# gnai1 Guanine nucleotide-binding protein G(i) subunit alpha-1, Danio rerio

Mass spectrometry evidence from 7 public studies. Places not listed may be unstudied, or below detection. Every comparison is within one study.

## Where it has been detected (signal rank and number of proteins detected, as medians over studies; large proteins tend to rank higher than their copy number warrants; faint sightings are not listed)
- ventricle | #1100 of 5000 (1 study)
- endothelial cells | #690 of 2000 (1 study)
- PAC2 cells | #1800 of 6400 (1 study)
- atrium | #1800 of 5300 (1 study)
- sperm | #1700 of 4700 (1 study)
- embryo | #1000 of 1500 (1 study)
- larval trunk | #3000 of 5700 (1 study)

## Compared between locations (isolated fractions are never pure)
- lens nucleus vs lens cortex [lens of adult wild-type AB zebrafish]: 2.7-fold higher (n=3)